**Heat shock protein 81-2 (HSP81-2) in Oryza sativa**

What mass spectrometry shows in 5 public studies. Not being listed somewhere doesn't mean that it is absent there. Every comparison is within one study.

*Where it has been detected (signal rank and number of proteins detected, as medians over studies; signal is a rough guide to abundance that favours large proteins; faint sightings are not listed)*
leaf (Oryza sativa with Schizotetranychus oryzae)	rank 130 of 510 (1 study)
leaf	rank 710 of 7000 (4 studies, 35 to 6200)
seed	rank 1600 of 6000 (1 study)

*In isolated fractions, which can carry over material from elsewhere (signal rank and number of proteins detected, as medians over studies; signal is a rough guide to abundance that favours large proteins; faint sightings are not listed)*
mature grain, starch granules	rank 160 of 1200 (1 study)